# Uncharacterized protein (A0A5F4BSW0), Canis lupus

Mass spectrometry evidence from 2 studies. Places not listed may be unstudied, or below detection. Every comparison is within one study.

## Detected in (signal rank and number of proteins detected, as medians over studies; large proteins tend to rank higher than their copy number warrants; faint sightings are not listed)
- SI-6 cells (Canis lupus familiaris with Influenza A virus)	rank 610 of 1300 (1 study)
- MDCK cells (Canis lupus familiaris with Influenza A virus)	rank 680 of 1300 (1 study)

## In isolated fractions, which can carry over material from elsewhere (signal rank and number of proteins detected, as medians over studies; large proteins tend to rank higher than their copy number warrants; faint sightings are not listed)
- cecum, mucus	rank 190 of 2700 (1 study)
- distal colon, mucus	rank 220 of 3600 (1 study)
- ileum, mucus	rank 290 of 3100 (1 study)
- proximal colon, mucus	rank 370 of 3200 (1 study)
- jejunum, mucus	rank 410 of 3500 (1 study)
- duodenum, mucus	rank 510 of 3300 (1 study)